**Caenorhabditis elegans eral-1 (GTPase Era, mitochondrial)**

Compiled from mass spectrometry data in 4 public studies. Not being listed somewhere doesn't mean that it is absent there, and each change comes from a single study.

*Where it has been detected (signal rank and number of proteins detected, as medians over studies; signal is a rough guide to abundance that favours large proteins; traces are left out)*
- whole body: #3300 of 5300 (2 studies, 3200 to 3500)
- young adult: #3300 of 5200 (2 studies, 3200 to 3400)
- L4 larva: #4000 of 6000 (1 study)